D-lactate dehydratase (NCU06603), Neurospora crassa

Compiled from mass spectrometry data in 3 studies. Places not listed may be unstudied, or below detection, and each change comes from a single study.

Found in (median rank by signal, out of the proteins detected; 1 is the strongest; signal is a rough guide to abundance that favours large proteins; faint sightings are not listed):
conidia [rank 97 of 3600 (1 study)]
cultured cells [rank 650 of 3200 (2 studies, 430 to 870)]
mycelium [rank 730 of 3600 (1 study)]